## Rattus norvegicus Zcchc17, Zinc finger CCHC-type containing 17 [A0A8I5ZJN0]

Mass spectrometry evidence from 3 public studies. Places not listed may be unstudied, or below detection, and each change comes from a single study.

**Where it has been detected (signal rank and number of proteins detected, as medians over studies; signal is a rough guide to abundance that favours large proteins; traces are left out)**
INS-1E cells [#1400 of 10000 (1 study)]
neurointermediate lobe of pituitary [#4800 of 7000 (1 study)]

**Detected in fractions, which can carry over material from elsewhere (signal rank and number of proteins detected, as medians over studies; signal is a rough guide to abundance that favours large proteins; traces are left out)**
INS-1E cells, nucleus [#650 of 9300 (1 study)]
INS-1E cells, membranes [#840 of 9300 (1 study)]

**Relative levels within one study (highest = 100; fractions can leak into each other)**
fractions of INS-1E cells: nucleus 100, membranes 41, whole 25

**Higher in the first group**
membrane-enriched fraction of rat L6 myoblast cell line differentiated into myotubes | 3 days of differentiation vs undifferentiated myoblasts | 2.2× (n=3)
membrane-enriched fraction of rat L6 myoblast cell line differentiated into myotubes | 7-day myotubes vs undifferentiated myoblasts | 2.3× (n=3)

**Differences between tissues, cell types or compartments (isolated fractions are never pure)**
Rattus norvegicus INS-1E cells | nucleus vs total lysate | 3.8× higher (n=3)